# Tetratricopeptide repeat protein 38 (TTC38) in Gallus gallus

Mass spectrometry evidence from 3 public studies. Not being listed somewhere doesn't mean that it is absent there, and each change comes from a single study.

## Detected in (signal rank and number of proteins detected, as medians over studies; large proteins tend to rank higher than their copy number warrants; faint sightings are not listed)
* midbrain [no. 2800 of 5800 (1 study)]
* chondrogenic micromass culture [no. 3800 of 5900 (1 study)]

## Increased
* day 15 vs day 1 of chondrogenic culture — chondrogenic micromass cultures from chicken embryonic limb bud chondroprogenitor cells — 1.8x (n=3)
* day 6 vs day 1 of chondrogenic culture — chondrogenic micromass cultures from chicken embryonic limb bud chondroprogenitor cells — 2.4x (n=3)

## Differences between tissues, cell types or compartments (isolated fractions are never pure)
* migrasomes (collagen) vs cell body — Gallus gallus embryo cells — 2x lower (n=3)
* migrasomes (trypsin) vs cell body — Gallus gallus embryo cells — 2.5x lower (n=2)